Cationic metabolites in undifferentiated mouse 3T3-L1 preadipocytes

3T3-L1 is a mouse preadipocyte line that can be induced to become fat cells. These cells were sampled before induction. Capillary electrophoresis with time-of-flight mass spectrometry in positive mode was used, which detects amino acids, amines, nucleosides and related cations.

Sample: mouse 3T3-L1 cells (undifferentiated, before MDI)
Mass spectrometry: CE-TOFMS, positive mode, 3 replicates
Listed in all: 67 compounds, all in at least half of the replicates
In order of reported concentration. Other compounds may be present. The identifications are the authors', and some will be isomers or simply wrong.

Glutamic acid; Glycine; Glutamine; Thymidine; Threonine; Hypotaurine; Proline; Alanine.
Creatine; Serine; Glutathione; Phosphorylcholine; Aspartic acid; Valine; Leucine; Taurine.
Isoleucine; Tyrosine; beta-Alanine; Phenylalanine; Asparagine; Glutathione disulfide; Lysine; Methionine.
Glycerophosphocholine; Histidine; 1-Methylnicotinamide; GABA; Tryptophan; Arginine; Carnitine; Choline.
Hydroxyproline; 2-Aminoadipic acid; N-Acetylglucosamine; S-Adenosylmethionine; Betaine; Ornithine; CAR 2:0; 5-Hydroxyindoleacetic acid.
Indole-3-ethanol; Creatinine; 5'-Methylthioadenosine; Cytidine; 5-Aminopentanoic acid; gamma-Butyrobetaine; Gly-Gly; Methionine sulfoxide.
Nicotinamide; Carnosine; 3-Methylhistidine; Cysteine-glutathione disulfide; Homoserine; S-Lactoylglutathione; Ophthalmic acid; Argininosuccinic acid.
Citrulline; Putrescine; Pyridoxine; Glu-Glu; Pyridoxamine 5'-phosphate; Tyramine; Adenine; 3-Aminoisobutyric acid.
Thiamine; N6,N6,N6-Trimethyllysine; Deoxycytidine.

Glutamate, glycine and glutamine lead the list, followed by thymidine and threonine. Hypotaurine and taurine, creatine and reduced glutathione are also prominent.